== lysS – Lysine--tRNA ligase, Vibrio cholerae ==

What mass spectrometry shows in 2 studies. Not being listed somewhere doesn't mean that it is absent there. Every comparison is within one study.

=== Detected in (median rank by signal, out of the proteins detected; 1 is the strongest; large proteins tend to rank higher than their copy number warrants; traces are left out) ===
  cultured cells  #130 of 2200 (1 study)

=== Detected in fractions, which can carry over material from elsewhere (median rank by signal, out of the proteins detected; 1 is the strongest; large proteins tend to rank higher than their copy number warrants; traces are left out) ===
  cultured cells, membranes  #230 of 1700 (1 study)

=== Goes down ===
  rpoN knockout vs wild type — Vibrio cholerae cells — 1.4x (n=4)
  luxO knockout vs wild type — Vibrio cholerae cells — 1.4x (n=4)